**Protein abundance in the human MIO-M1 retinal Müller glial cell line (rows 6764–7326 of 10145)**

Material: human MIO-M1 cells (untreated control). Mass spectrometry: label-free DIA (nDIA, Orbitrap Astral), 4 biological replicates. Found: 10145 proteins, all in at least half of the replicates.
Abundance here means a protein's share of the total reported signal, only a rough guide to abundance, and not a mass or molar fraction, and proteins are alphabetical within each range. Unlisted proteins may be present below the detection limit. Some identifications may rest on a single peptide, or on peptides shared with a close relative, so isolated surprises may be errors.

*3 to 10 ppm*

| gene name | description |
| --- | --- |
| ABHD6 | Monoacylglycerol lipase ABHD6 |
| ABL1 | Tyrosine-protein kinase ABL1 |
| ACBD7 | Acyl-CoA-binding domain-containing protein 7 |
| ACSL6 | Long-chain-fatty-acid--CoA ligase 6 |
| ACTR5 | Actin-related protein 5 |
| ACTR8 | Actin-related protein 8 |
| ACVR1 | Activin receptor type-1 |
| ADAT1 | tRNA-specific adenosine deaminase 1 |
| ADAT3 | Probable inactive tRNA-specific adenosine deaminase-like protein 3 |
| ADPRH | ADP-ribosylhydrolase ARH1 |
| AFAP1L2 | Actin filament-associated protein 1-like 2 |
| AFTPH | Aftiphilin |
| AIRIM | AFG2-interacting ribosome maturation factor |
| ALAS1 | 5-aminolevulinate synthase, non-specific, mitochondrial |
| ALKBH3 | Alpha-ketoglutarate-dependent dioxygenase alkB homolog 3 |
| ALKBH6 | Probable RNA/DNA demethylase ALKBH6 |
| ALS2 | Alsin |
| AMACR | Alpha-methylacyl-CoA racemase |
| AMMECR1 | Nuclear protein AMMECR1 |
| AMOTL1 | Angiomotin-like protein 1 |
| ANAPC10 | Anaphase-promoting complex subunit 10 |
| ANAPC16 | Anaphase-promoting complex subunit 16 |
| ANGPTL2 | Angiopoietin-related protein 2 |
| ANKH | Mineralization regulator ANKH |
| ANKIB1 | Ankyrin repeat and IBR domain-containing protein 1 |
| ANKRD10 | Ankyrin repeat domain-containing protein 10 |
| ANKRD11 | Ankyrin repeat domain-containing protein 11 |
| ANKRD26 | Ankyrin repeat domain-containing protein 26 |
| ANKRD40 | Ankyrin repeat domain-containing protein 40 |
| AP1S3 | AP-1 complex subunit sigma-3 |
| APH1A | Gamma-secretase subunit APH-1A |
| APOBEC3C | DNA dC->dU-editing enzyme APOBEC-3C |
| APOL3 | Apolipoprotein L3 |
| ARG2 | Arginase-2, mitochondrial |
| ARHGAP23 | Rho GTPase-activating protein 23 |
| ARHGAP24 | Rho GTPase-activating protein 24 |
| ARHGAP28 | Rho GTPase-activating protein 28 |
| ARHGAP6 | Rho GTPase-activating protein 6 |
| ARID5B | AT-rich interactive domain-containing protein 5B |
| ARL14EP | ARL14 effector protein |
| ARNT | Aryl hydrocarbon receptor nuclear translocator |
| ART4 | Ecto-ADP-ribosyltransferase 4 |
| ATF2 | Cyclic AMP-dependent transcription factor ATF-2 |
| ATF6 | Cyclic AMP-dependent transcription factor ATF-6 alpha |
| ATN1 | Atrophin-1 |
| ATP8B2 | Phospholipid-transporting ATPase ID |
| ATPSCKMT | ATP synthase subunit C lysine N-methyltransferase |
| ATRIP | ATR-interacting protein |
| B3GNT9 | UDP-GlcNAc:betaGal beta-1,3-N-acetylglucosaminyltransferase 9 |
| BACE1 | Beta-secretase 1 |
| BACE2 | Beta-secretase 2 |
| BAP1 | Ubiquitin carboxyl-terminal hydrolase BAP1 |
| BBS2 | BBSome complex member BBS2 |
| BCL2L2 | Bcl-2-like protein 2 |
| BIN3 | Bridging integrator 3 |
| BLOC1S5 | Biogenesis of lysosome-related organelles complex 1 subunit 5 |
| BLOC1S6 | Biogenesis of lysosome-related organelles complex 1 subunit 6 |
| BLZF1 | Golgin-45 |
| BMP2K | BMP-2-inducible protein kinase |
| BORCS8 | BLOC-1-related complex subunit 8 |
| BRPF1 | Peregrin |
| BTBD2 | BTB/POZ domain-containing protein 2 |
| BUB1 | Mitotic checkpoint serine/threonine-protein kinase BUB1 |
| C19orf25 | UPF0449 protein C19orf25 |
| C19orf47 | Uncharacterized protein C19orf47 |
| C1QTNF5 | Complement C1q tumor necrosis factor-related protein 5 |
| C1R | Complement C1r subcomponent |
| C2orf69 | Mitochondrial protein C2orf69 |
| C5orf24 | UPF0461 protein C5orf24 |
| C6orf120 | UPF0669 protein C6orf120 |
| C8orf88 | Uncharacterized protein C8orf88 |
| CA12 | Carbonic anhydrase 12 |
| CACTIN | Splicing factor Cactin |
| CADPS2 | Calcium-dependent secretion activator 2 |
| CALHM2 | Calcium homeostasis modulator protein 2 |
| CASC3 | Protein CASC3 |
| CASP9 | Caspase-9 |
| CBX2 | Chromobox protein homolog 2 |
| CCDC102A | Coiled-coil domain-containing protein 102A |
| CCDC167 | Coiled-coil domain-containing protein 167 |
| CCDC174 | Coiled-coil domain-containing protein 174 |
| CCDC186 | Coiled-coil domain-containing protein 186 |
| CCDC28A | Coiled-coil domain-containing protein 28A |
| CCDC85C | Coiled-coil domain-containing protein 85C |
| CD101 | Immunoglobulin superfamily member 2 |
| CDC42SE2 | CDC42 small effector protein 2 |
| CDCA2 | Cell division cycle-associated protein 2 |
| CDK11A | Cyclin-dependent kinase 11A |
| CDKN2AIPNL | CDKN2AIP N-terminal-like protein |
| CELSR2 | Cadherin EGF LAG seven-pass G-type receptor 2 |
| CENPM | Centromere protein M |
| CENPN | Centromere protein N |
| CEP15 | Centrosomal protein 15 |
| CEP170B | Centrosomal protein of 170 kDa protein B |
| CEP350 | Centrosome-associated protein 350 |
| CEP76 | Centrosomal protein of 76 kDa |
| CES2 | Cocaine esterase |
| CFAP410 | Cilia- and flagella-associated protein 410 |
| CGAS | Cyclic GMP-AMP synthase |
| CHCHD6 | MICOS complex subunit MIC25 |
| CHEK2 | Serine/threonine-protein kinase Chk2 |
| CHML | Rab proteins geranylgeranyltransferase component A 2 |
| CHN1 | N-chimaerin |
| CHRDL1 | Chordin-like protein 1 |
| CHSY3 | Chondroitin sulfate synthase 3 |
| CILK1 | Serine/threonine-protein kinase ICK |
| CKS1B | Cyclin-dependent kinases regulatory subunit 1 |
| CLASRP | CLK4-associating serine/arginine rich protein |
| CLIC2 | Chloride intracellular channel protein 2 |
| CLSPN | Claspin |
| CMPK2 | UMP-CMP kinase 2, mitochondrial |
| CMTR2 | Cap-specific mRNA (nucleoside-2'-O-)-methyltransferase 2 |
| CNTLN | Centlein |
| COA1 | Cytochrome c oxidase assembly factor 1 homolog |
| COQ10B | Coenzyme Q-binding protein COQ10 homolog B, mitochondrial |
| COQ3 | Ubiquinone biosynthesis O-methyltransferase, mitochondrial |
| COX14 | Cytochrome c oxidase assembly protein COX14 |
| CPM | Carboxypeptidase M |
| CPNE8 | Copine-8 |
| CPTP | Ceramide-1-phosphate transfer protein |
| CTDSP1 | Carboxy-terminal domain RNA polymerase II polypeptide A small phosphatase 1 |
| CTNNBIP1 | Beta-catenin-interacting protein 1 |
| CTSH | Pro-cathepsin H |
| CXXC5 | CXXC-type zinc finger protein 5 |
| CYB561D2 | Transmembrane reductase CYB561D2 |
| CYP2S1 | Cytochrome P450 2S1 |
| CYTH1 | Cytohesin-1 |
| CYTH3 | Cytohesin-3 |
| DAAM1 | Disheveled-associated activator of morphogenesis 1 |
| DAXX | Death domain-associated protein 6 |
| DCAF16 | DDB1- and CUL4-associated factor 16 |
| DCDC2 | Doublecortin domain-containing protein 2 |
| DENND4A | C-myc promoter-binding protein |
| DENND5B | DENN domain-containing protein 5B |
| DGKD | Diacylglycerol kinase delta |
| DGKZ | Diacylglycerol kinase zeta |
| DHTKD1 | 2-oxoadipate dehydrogenase complex component E1 |
| DIP2C | Disco-interacting protein 2 homolog C |
| DIXDC1 | Dixin |
| DNAH8 | Dynein axonemal heavy chain 8 |
| DNAJC24 | DnaJ homolog subfamily C member 24 |
| DOLK | Dolichol kinase |
| DOLPP1 | Dolichyldiphosphatase 1 |
| DOP1A | Protein DOP1A |
| DPY19L4 | Probable C-mannosyltransferase DPY19L4 |
| DROSHA | Ribonuclease 3 |
| DSE | Dermatan-sulfate epimerase |
| DUS1L | tRNA-dihydrouridine(16/17) synthase [NAD(P)(+)]-like |
| DUSP11 | RNA/RNP complex-1-interacting phosphatase |
| EBAG9 | Receptor-binding cancer antigen expressed on SiSo cells |
| EDRF1 | Erythroid differentiation-related factor 1 |
| EFCAB14 | EF-hand calcium-binding domain-containing protein 14 |
| EIF2AK3 | Eukaryotic translation initiation factor 2-alpha kinase 3 |
| ELF2 | ETS-related transcription factor Elf-2 |
| ELL | RNA polymerase II elongation factor ELL |
| ELN | Elastin |
| EPC2 | Enhancer of polycomb homolog 2 |
| EPHX2 | Bifunctional epoxide hydrolase 2 |
| ERCC5 | DNA excision repair protein ERCC-5 |
| ETNK1 | Ethanolamine kinase 1 |
| EVI5 | Ecotropic viral integration site 5 protein homolog |
| EVI5L | EVI5-like protein |
| EYA4 | Protein phosphatase EYA4 |
| FAAP100 | Fanconi anemia core complex-associated protein 100 |
| FAM117B | Protein FAM117B |
| FAM124A | Protein FAM124A |
| FAM135A | Protein FAM135A |
| FAM241A | Uncharacterized protein FAM241A |
| FAM86B2/FAM86B1 | Putative protein N-methyltransferase FAM86B2 |
| FANCA | Fanconi anemia group A protein |
| FANCB | Fanconi anemia group B protein |
| FAR2 | Fatty acyl-CoA reductase 2 |
| FBP1 | Fructose-1,6-bisphosphatase 1 |
| FBRS | Probable fibrosin-1 |
| FBXO11 | F-box only protein 11 |
| FBXO21 | F-box only protein 21 |
| FBXO42 | F-box only protein 42 |
| FBXO45 | F-box/SPRY domain-containing protein 1 |
| FBXW11 | F-box/WD repeat-containing protein 11 |
| FCHSD1 | F-BAR and double SH3 domains protein 1 |
| FEM1B | Protein fem-1 homolog B |
| FERRY3 | Ferry endosomal RAB5 effector complex subunit 3 |
| FGD1 | FYVE, RhoGEF and PH domain-containing protein 1 |
| FGFR1OP2 | FGFR1 oncogene partner 2 |
| FGFR2 | Fibroblast growth factor receptor 2 |
| FKRP | Ribitol 5-phosphate transferase FKRP |
| FLVCR1 | Choline/ethanolamine transporter FLVCR1 |
| FMN1 | Formin-1 |
| FRA10AC1 | Protein FRA10AC1 |
| FRMD4A | FERM domain-containing protein 4A |
| FSD1 | Fibronectin type III and SPRY domain-containing protein 1 |
| FZD1 | Frizzled-1 |
| FZD6 | Frizzled-6 |
| GALNT4 | Polypeptide N-acetylgalactosaminyltransferase 4 |
| GALNT5 | Polypeptide N-acetylgalactosaminyltransferase 5 |
| GDE1 | Glycerophosphodiester phosphodiesterase 1 |
| GDPGP1 | GDP-D-glucose phosphorylase 1 |
| GEN1 | Flap endonuclease GEN homolog 1 |
| GFER | FAD-linked sulfhydryl oxidase ALR |
| GLI3 | Transcriptional activator GLI3 |
| GLMP | Glycosylated lysosomal membrane protein |
| GORAB | RAB6-interacting golgin |
| GPAT3 | Glycerol-3-phosphate acyltransferase 3 |
| GPATCH3 | G patch domain-containing protein 3 |
| GPR176 | G-protein coupled receptor 176 |
| GPSM2 | G-protein-signaling modulator 2 |
| GRID2 | Glutamate receptor ionotropic, delta-2 |
| GRK6 | G protein-coupled receptor kinase 6 |
| GSE1 | Genetic suppressor element 1 |
| GSTT2 | Glutathione S-transferase theta-2 |
| GTF2H5 | General transcription factor IIH subunit 5 |
| GTF2IRD1 | General transcription factor II-I repeat domain-containing protein 1 |
| GTPBP2 | GTP-binding protein 2 |
| GUF1 | Translation factor GUF1, mitochondrial |
| HABP2 | Factor VII-activating protease |
| HDAC4 | Histone deacetylase 4 |
| HEATR5A | HEAT repeat-containing protein 5A |
| HIPK2 | Homeodomain-interacting protein kinase 2 |
| HLA-E | HLA class I histocompatibility antigen, alpha chain E |
| HMGN5 | High mobility group nucleosome-binding domain-containing protein 5 |
| HMSD | Serpin-like protein HMSD |
| HOMER2 | Homer protein homolog 2 |
| HOOK2 | Protein Hook homolog 2 |
| HPS5 | BLOC-2 complex member HPS5 |
| HTD2 | Hydroxyacyl-thioester dehydratase type 2, mitochondrial |
| IBTK | Inhibitor of Bruton tyrosine kinase |
| IFFO1 | Non-homologous end joining factor IFFO1 |
| IFIH1 | Interferon-induced helicase C domain-containing protein 1 |
| IFT140 | Intraflagellar transport protein 140 homolog |
| IFT20 | Intraflagellar transport protein 20 homolog |
| IFT52 | Intraflagellar transport protein 52 homolog |
| IGF1R | Insulin-like growth factor 1 receptor |
| IL6ST | Interleukin-6 receptor subunit beta |
| INPP5A | Inositol polyphosphate-5-phosphatase A |
| IQCC | IQ domain-containing protein C |
| ISG20 | Interferon-stimulated gene 20 kDa protein |
| ISG20L2 | Interferon-stimulated 20 kDa exonuclease-like 2 |
| ITGB1BP1 | Integrin beta-1-binding protein 1 |
| ITGB2 | Integrin beta-2 |
| ITPKC | Inositol-trisphosphate 3-kinase C |
| ITPRIPL2 | Inositol 1,4,5-trisphosphate receptor-interacting protein-like 2 |
| JADE2 | E3 ubiquitin-protein ligase Jade-2 |
| JAK2 | Tyrosine-protein kinase JAK2 |
| JPH3 | Junctophilin-3 |
| JUN | Transcription factor Jun |
| JUNB | Transcription factor JunB |
| KANSL1 | KAT8 regulatory NSL complex subunit 1 |
| KBTBD4 | Kelch repeat and BTB domain-containing protein 4 |
| KCNE4 | Potassium voltage-gated channel subfamily E member 4 |
| KCNMA1 | Calcium-activated potassium channel subunit alpha-1 |
| KCTD1 | BTB/POZ domain-containing protein KCTD1 |
| KCTD16 | BTB/POZ domain-containing protein KCTD16 |
| KDM6A | Lysine-specific demethylase 6A |
| KIF20B | Kinesin-like protein KIF20B |
| KIFC3 | Kinesin-like protein KIFC3 |
| KLF13 | Krueppel-like factor 13 |
| KLHL21 | Kelch-like protein 21 |
| KMT2D | Histone-lysine N-methyltransferase 2D |
| KPTN | KICSTOR complex protein kaptin |
| KRT5 | Keratin, type II cytoskeletal 5 |
| KXD1 | KxDL motif-containing protein 1 |
| LAMA2 | Laminin subunit alpha-2 |
| LAPTM4B | Lysosomal-associated transmembrane protein 4B |
| LARP1B | La-related protein 1B |
| LIMD2 | LIM domain-containing protein 2 |
| LMBRD2 | G-protein coupled receptor-associated protein LMBRD2 |
| LRATD2 | Protein LRATD2 |
| LRIG1 | Leucine-rich repeats and immunoglobulin-like domains protein 1 |
| LYNX1 | Ly-6/neurotoxin-like protein 1 |
| LYST | Lysosomal-trafficking regulator |
| LZTS1 | Leucine zipper putative tumor suppressor 1 |
| MAD2L1BP | MAD2L1-binding protein |
| MAFG | Transcription factor MafG |
| MAGEA1 | Melanoma-associated antigen 1 |
| MAGEA8 | Melanoma-associated antigen 8 |
| MAML2 | Mastermind-like protein 2 |
| MAP2K5 | Dual specificity mitogen-activated protein kinase kinase 5 |
| MAP3K7CL | MAP3K7 C-terminal-like protein |
| MAPKBP1 | Mitogen-activated protein kinase-binding protein 1 |
| MARCHF6 | E3 ubiquitin-protein ligase MARCHF6 |
| MARF1 | Meiosis regulator and mRNA stability factor 1 |
| MARVELD1 | MARVEL domain-containing protein 1 |
| MASTL | Serine/threonine-protein kinase greatwall |
| MATN2 | Matrilin-2 |
| MBD4 | Methyl-CpG-binding domain protein 4 |
| MBNL2 | Muscleblind-like protein 2 |
| MBTPS1 | Membrane-bound transcription factor site-1 protease |
| MCRS1 | Microspherule protein 1 |
| MCTP2 | Multiple C2 and transmembrane domain-containing protein 2 |
| MED21 | Mediator of RNA polymerase II transcription subunit 21 |
| MED26 | Mediator of RNA polymerase II transcription subunit 26 |
| MEF2C | Myocyte-specific enhancer factor 2C |
| MEIS2 | Homeobox protein Meis2 |
| MELK | Maternal embryonic leucine zipper kinase |
| MELTF | Melanotransferrin |
| MEOX2 | Homeobox protein MOX-2 |
| MEST | Mesoderm-specific transcript homolog protein |
| METTL2A | tRNA N(3)-cytidine methyltransferase METTL2A |
| METTL4 | N(6)-adenine-specific methyltransferase METTL4 |
| MEX3B | RNA-binding protein MEX3B |
| MFAP3 | Microfibril-associated glycoprotein 3 |
| MFSD6 | Major facilitator superfamily domain-containing protein 6 |
| MICOS10 | MICOS complex subunit MIC10 |
| MIDEAS | Mitotic deacetylase-associated SANT domain protein |
| MIGA1 | Mitoguardin 1 |
| MKRN1 | E3 ubiquitin-protein ligase makorin-1 |
| MMAA | Methylmalonic aciduria type A protein, mitochondrial |
| MMP24OS | Protein MMP24OS |
| MOB3A | MOB kinase activator 3A |
| MOCS1 | Molybdenum cofactor biosynthesis protein 1 |
| MPPE1 | Metallophosphoesterase 1 |
| MPV17 | Mitochondrial inner membrane protein Mpv17 |
| MRPL51 | Large ribosomal subunit protein mL51 |
| MTFR1 | Mitochondrial fission regulator 1 |
| MTIF3 | Translation initiation factor IF-3, mitochondrial |
| MUC16 | Mucin-16 |
| MXRA5 | Matrix-remodeling-associated protein 5 |
| MYO5B | Unconventional myosin-Vb |
| NAAA | N-acylethanolamine-hydrolyzing acid amidase |
| NABP2 | SOSS complex subunit B1 |
| NAGPA | N-acetylglucosamine-1-phosphodiester alpha-N-acetylglucosaminidase |
| NARF | Nuclear prelamin A recognition factor |
| NBEAL2 | Neurobeachin-like protein 2 |
| NCALD | Neurocalcin-delta |
| NCKAP5L | Nck-associated protein 5-like |
| NCOA2 | Nuclear receptor coactivator 2 |
| NCOA3 | Nuclear receptor coactivator 3 |
| NDN | Necdin |
| NDUFAF6 | NADH dehydrogenase (ubiquinone) complex I, assembly factor 6 |
| NDUFC1 | NADH dehydrogenase [ubiquinone] 1 subunit C1, mitochondrial |
| NEFL | Neurofilament light polypeptide |
| NFATC4 | Nuclear factor of activated T-cells, cytoplasmic 4 |
| NHLRC3 | NHL repeat-containing protein 3 |
| NHSL2 | NHS-like protein 2 |
| NPAT | Protein NPAT |
| NPR2 | Atrial natriuretic peptide receptor 2 |
| NR2C1 | Nuclear receptor subfamily 2 group C member 1 |
| NSUN3 | tRNA (cytosine(34)-C(5))-methyltransferase, mitochondrial |
| NSUN6 | tRNA (cytosine(72)-C(5))-methyltransferase NSUN6 |
| NUDT12 | NAD-capped RNA hydrolase NUDT12 |
| OGFOD2 | 2-oxoglutarate and iron-dependent oxygenase domain-containing protein 2 |
| OLFML3 | Olfactomedin-like protein 3 |
| OPLAH | 5-oxoprolinase |
| ORMDL2 | ORM1-like protein 2 |
| OSTM1 | Osteopetrosis-associated transmembrane protein 1 |
| PAAT | ATPase PAAT |
| PABPC4L | Polyadenylate-binding protein 4-like |
| PAN2 | PAN2-PAN3 deadenylation complex catalytic subunit PAN2 |
| PAPOLG | Poly(A) polymerase gamma |
| PARP16 | Protein mono-ADP-ribosyltransferase PARP16 |
| PAXIP1 | PAX-interacting protein 1 |
| PCBP4 | Poly(rC)-binding protein 4 |
| PCDH10 | Protocadherin-10 |
| PCGF5 | Polycomb group RING finger protein 5 |
| PCNX3 | Pecanex-like protein 3 |
| PDCD7 | Programmed cell death protein 7 |
| PEDS1 | Plasmanylethanolamine desaturase 1 |
| PGS1 | CDP-diacylglycerol--glycerol-3-phosphate 3-phosphatidyltransferase, mitochondrial |
| PHLDA2 | Pleckstrin homology-like domain family A member 2 |
| PID1 | PTB-containing, cubilin and LRP1-interacting protein |
| PIM1 | Serine/threonine-protein kinase pim-1 |
| PIP4P2 | Type 2 phosphatidylinositol 4,5-bisphosphate 4-phosphatase |
| PLAU | Urokinase-type plasminogen activator |
| PLCL2 | Inactive phospholipase C-like protein 2 |
| PLD1 | Phospholipase D1 |
| PLEKHA1 | Pleckstrin homology domain-containing family A member 1 |
| PLEKHA6 | Pleckstrin homology domain-containing family A member 6 |
| PLSCR4 | Phospholipid scramblase 4 |
| PNMA1 | Paraneoplastic antigen Ma1 |
| POLK | DNA polymerase kappa |
| POLQ | DNA polymerase theta |
| POLR2F | DNA-directed RNA polymerases I, II, and III subunit RPABC2 |
| POLR3H | DNA-directed RNA polymerase III subunit RPC8 |
| POP5 | Ribonuclease P/MRP protein subunit POP5 |
| POU3F2 | POU domain, class 3, transcription factor 2 |
| PPP1R13B | Apoptosis-stimulating of p53 protein 1 |
| PPP2R5B | Serine/threonine-protein phosphatase 2A 56 kDa regulatory subunit beta isoform |
| PRDM11 | PR domain-containing protein 11 |
| PRKAB2 | 5'-AMP-activated protein kinase subunit beta-2 |
| PRMT9 | Protein arginine N-methyltransferase 9 |
| PROS1 | Vitamin K-dependent protein S |
| PRPF40B | Pre-mRNA-processing factor 40 homolog B |
| PSD3 | PH and SEC7 domain-containing protein 3 |
| PSEN1 | Presenilin-1 |
| PTCD2 | Pentatricopeptide repeat-containing protein 2, mitochondrial |
| PTPRB | Receptor-type tyrosine-protein phosphatase beta |
| PTPRM | Receptor-type tyrosine-protein phosphatase mu |
| PTTG1 | Securin |
| PXDC1 | PX domain-containing protein 1 |
| PYCARD | Apoptosis-associated speck-like protein containing a CARD |
| PYGO2 | Pygopus homolog 2 |
| QSER1 | Glutamine and serine-rich protein 1 |
| R3HCC1 | R3H and coiled-coil domain-containing protein 1 |
| RAB11A | Ras-related protein Rab-11A |
| RAB7B | Ras-related protein Rab-7b |
| RAD51C | DNA repair protein RAD51 homolog 3 |
| RAMAC | RNA guanine-N7 methyltransferase activating subunit |
| RBL1 | Retinoblastoma-like protein 1 |
| RBM45 | RNA-binding protein 45 |
| RBSN | Rabenosyn-5 |
| RCAN1 | Calcipressin-1 |
| RECQL5 | ATP-dependent DNA helicase Q5 |
| RFX5 | DNA-binding protein RFX5 |
| RGS19 | Regulator of G-protein signaling 19 |
| RHBDD1 | Rhomboid-related protein 4 |
| RHBDF1 | Inactive rhomboid protein 1 |
| RHOB | Rho-related GTP-binding protein RhoB |
| RILP | Rab-interacting lysosomal protein |
| RMI1 | RecQ-mediated genome instability protein 1 |
| RNF113A | E3 ubiquitin-protein ligase RNF113A |
| RNF170 | E3 ubiquitin-protein ligase RNF170 |
| RNF24 | RING finger protein 24 |
| RNF34 | E3 ubiquitin-protein ligase RNF34 |
| RNF7 | RING-box protein 2 |
| ROGDI | Protein rogdi homolog |
| RPL26L1 | Ribosomal protein uL24-like |
| RPS6KA5 | Ribosomal protein S6 kinase alpha-5 |
| RPUSD3 | Mitochondrial mRNA pseudouridine synthase RPUSD3 |
| RPUSD4 | Pseudouridylate synthase RPUSD4, mitochondrial |
| RTKN | Rhotekin |
| RTTN | Rotatin |
| S100A3 | Protein S100-A3 |
| S1PR1 | Sphingosine 1-phosphate receptor 1 |
| SAMTOR | S-adenosylmethionine sensor upstream of mTORC1 |
| SAPCD2 | Suppressor APC domain-containing protein 2 |
| SAT2 | Thialysine N-epsilon-acetyltransferase |
| SAV1 | Protein salvador homolog 1 |
| SDHD | Succinate dehydrogenase [ubiquinone] cytochrome b small subunit, mitochondrial |
| SEC11C | Signal peptidase complex catalytic subunit SEC11C |
| SEMA5A | Semaphorin-5A |
| SENP8 | Sentrin-specific protease 8 |
| SEPSECS | O-phosphoseryl-tRNA(Sec) selenium transferase |
| SETMAR | Histone-lysine N-methyltransferase SETMAR |
| SGCB | Beta-sarcoglycan |
| SGO1 | Shugoshin 1 |
| SH3BGRL2 | SH3 domain-binding glutamic acid-rich-like protein 2 |
| SH3BP5L | SH3 domain-binding protein 5-like |
| SH3PXD2A | SH3 and PX domain-containing protein 2A |
| SHFL | Shiftless antiviral inhibitor of ribosomal frameshifting protein |
| SIN3B | Paired amphipathic helix protein Sin3b |
| SKP2 | S-phase kinase-associated protein 2 |
| SLC15A4 | Solute carrier family 15 member 4 |
| SLC16A7 | Monocarboxylate transporter 2 |
| SLC25A18 | Mitochondrial glutamate carrier 2 |
| SLC25A33 | Solute carrier family 25 member 33 |
| SLC35F2 | Solute carrier family 35 member F2 |
| SLC35G2 | Solute carrier family 35 member G2 |
| SLC38A3 | Sodium-coupled neutral amino acid transporter 3 |
| SLC39A1 | Zinc transporter ZIP1 |
| SLC39A11 | Zinc transporter ZIP11 |
| SLC39A6 | Zinc transporter ZIP6 |
| SLC4A4 | Electrogenic sodium bicarbonate cotransporter 1 |
| SLC6A6 | Sodium- and chloride-dependent taurine transporter |
| SLC9A2 | Sodium/hydrogen exchanger 2 |
| SMUG1 | Single-strand selective monofunctional uracil DNA glycosylase |
| SMYD2 | N-lysine methyltransferase SMYD2 |
| SNRK | SNF-related serine/threonine-protein kinase |
| SNTA1 | Alpha-1-syntrophin |
| SNX11 | Sorting nexin-11 |
| SNX13 | Sorting nexin-13 |
| SNX19 | Sorting nexin-19 |
| SORBS1 | Sorbin and SH3 domain-containing protein 1 |
| SOX4 | Transcription factor SOX-4 |
| SP1 | Transcription factor Sp1 |
| SPATA33 | Spermatogenesis-associated protein 33 |
| SPINDOC | Spindlin interactor and repressor of chromatin-binding protein |
| SRPX | Sushi repeat-containing protein SRPX |
| SSC5D | Soluble scavenger receptor cysteine-rich domain-containing protein SSC5D |
| SSH1 | Protein phosphatase Slingshot homolog 1 |
| ST3GAL1 | CMP-N-acetylneuraminate-beta-galactosamide-alpha-2,3-sialyltransferase 1 |
| ST3GAL4 | CMP-N-acetylneuraminate-beta-galactosamide-alpha-2,3-sialyltransferase 4 |
| STEAP2 | Metalloreductase STEAP2 |
| STK17B | Serine/threonine-protein kinase 17B |
| STOML1 | Stomatin-like protein 1 |
| STON2 | Stonin-2 |
| STXBP4 | Syntaxin-binding protein 4 |
| SUOX | Sulfite oxidase, mitochondrial |
| SUV39H1 | Histone-lysine N-methyltransferase SUV39H1 |
| TADA1 | Transcriptional adapter 1 |
| TAF1C | TATA box-binding protein-associated factor RNA polymerase I subunit C |
| TAF1L | Transcription initiation factor TFIID subunit 1-like |
| TATDN3 | Deoxyribonuclease TATDN3 |
| TBXAS1 | Thromboxane-A synthase |
| TCEA3 | Transcription elongation factor A protein 3 |
| TDRD3 | Tudor domain-containing protein 3 |
| TECPR2 | Tectonin beta-propeller repeat-containing protein 2 |
| TENT2 | Poly(A) RNA polymerase GLD2 |
| TEX261 | Protein TEX261 |
| TEX44 | Testis-expressed protein 44 |
| TFAP2A | Transcription factor AP-2-alpha |
| TGFBR1 | TGF-beta receptor type-1 |
| THAP12 | 52 kDa repressor of the inhibitor of the protein kinase |
| TIPIN | TIMELESS-interacting protein |
| TM2D3 | TM2 domain-containing protein 3 |
| TMCO4 | Transmembrane and coiled-coil domain-containing protein 4 |
| TMEM128 | Transmembrane protein 128 |
| TMEM175 | Endosomal/lysosomal proton channel TMEM175 |
| TMEM181 | Transmembrane protein 181 |
| TMEM184C | Transmembrane protein 184C |
| TMEM185B | Transmembrane protein 185B |
| TMEM62 | Transmembrane protein 62 |
| TNFAIP8L1 | Tumor necrosis factor alpha-induced protein 8-like protein 1 |
| TNIK | TRAF2 and NCK-interacting protein kinase |
| TPCN1 | Two pore channel protein 1 |
| TPRN | Taperin |
| TRAF3IP1 | TRAF3-interacting protein 1 |
| TRIT1 | tRNA dimethylallyltransferase |
| TRNAU1AP | tRNA selenocysteine 1-associated protein 1 |
| TSC1 | Hamartin |
| TSC22D2 | TSC22 domain family protein 2 |
| TSPYL1 | Testis-specific Y-encoded-like protein 1 |
| TSR2 | Pre-rRNA-processing protein TSR2 homolog |
| TTC14 | Tetratricopeptide repeat protein 14 |
| TTC39B | Tetratricopeptide repeat protein 39B |
| TTF1 | Transcription termination factor 1 |
| TTPAL | Alpha-tocopherol transfer protein-like |
| TUBD1 | Tubulin delta chain |
| UBE2E3 | Ubiquitin-conjugating enzyme E2 E3 |
| UBE2F | NEDD8-conjugating enzyme UBE2F |
| UBE2J2 | Ubiquitin-conjugating enzyme E2 J2 |
| UBE3B | Ubiquitin-protein ligase E3B |
| UBN2 | Ubinuclein-2 |
| UBTD1 | Ubiquitin domain-containing protein 1 |
| ULK1 | Serine/threonine-protein kinase ULK1 |
| UNC93B1 | Protein unc-93 homolog B1 |
| UQCC5 | Ubiquinol-cytochrome c reductase complex assembly factor 5 |
| USB1 | U6 snRNA phosphodiesterase 1 |
| USF2 | Upstream stimulatory factor 2 |
| USP46 | Ubiquitin carboxyl-terminal hydrolase 46 |
| UST | Uronyl 2-sulfotransferase |
| VARS2 | Valine--tRNA ligase, mitochondrial |
| VGLL3 | Transcription cofactor vestigial-like protein 3 |
| VHL | von Hippel-Lindau disease tumor suppressor |
| VPS13B | Intermembrane lipid transfer protein VPS13B |
| VRK3 | Serine/threonine-protein kinase VRK3 |
| WASF1 | Actin-binding protein WASF1 |
| WASHC2C | WASH complex subunit 2C |
| WBP4 | WW domain-binding protein 4 |
| WDCP | WD repeat and coiled-coil-containing protein |
| WDR20 | WD repeat-containing protein 20 |
| WDR59 | GATOR2 complex protein WDR59 |
| XRCC3 | DNA repair protein XRCC3 |
| YAE1 | Protein YAE1 homolog |
| ZBTB11 | Zinc finger and BTB domain-containing protein 11 |
| ZBTB2 | Zinc finger and BTB domain-containing protein 2 |
| ZBTB24 | Zinc finger and BTB domain-containing protein 24 |
| ZBTB40 | Zinc finger and BTB domain-containing protein 40 |
| ZBTB43 | Zinc finger and BTB domain-containing protein 43 |
| ZBTB8OS | Protein archease |
| ZFAND6 | AN1-type zinc finger protein 6 |
| ZFC3H1 | Zinc finger C3H1 domain-containing protein |
| ZFHX4 | Zinc finger homeobox protein 4 |
| ZFYVE21 | Zinc finger FYVE domain-containing protein 21 |
| ZFYVE27 | Protrudin |
| ZGPAT | Zinc finger CCCH-type with G patch domain-containing protein |
| ZMYM1 | Zinc finger MYM-type protein 1 |
| ZNF121 | Zinc finger protein 121 |
| ZNF462 | Zinc finger protein 462 |
| ZNF644 | Zinc finger protein 644 |
| ZNF783 | Zinc finger protein 783 |
| ZNF787 | Zinc finger protein 787 |
| ZNF90 | Zinc finger protein 90 |
| ZSCAN18 | Zinc finger and SCAN domain-containing protein 18 |